RHBDL3 Rhomboid-related protein 3 in Homo sapiens

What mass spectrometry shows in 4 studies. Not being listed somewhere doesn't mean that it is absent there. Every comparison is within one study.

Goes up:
* Torin vs untreated, in quintuple ER-phagy receptor knockout, in day-12 induced neurons derived from human H9 embryonic stem cells: 1.6x (n=3)
* day 3 of neuronal differentiation vs undifferentiated iPSCs, in human KOLF2.1J iPSCs differentiated into neurons in culture: quantified only in day 3 (n=5)
* day 7 of neuronal differentiation vs undifferentiated iPSCs, in human KOLF2.1J iPSCs differentiated into neurons in culture: quantified only in day 7 (n=5)
* day 14 of neuronal differentiation vs undifferentiated iPSCs, in human KOLF2.1J iPSCs differentiated into neurons in culture: quantified only in day 14 (n=5)
* TGF-β1 vs untreated, in conditioned medium of human LX-2 hepatic stellate cell line: 1.7x (n=4)

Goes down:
* 5 µM clomiphene citrate (24 h) vs untreated, in secretome of human fallopian tube secretory epithelial cells expanded in culture from tubal tissue: 1.9x (n=3)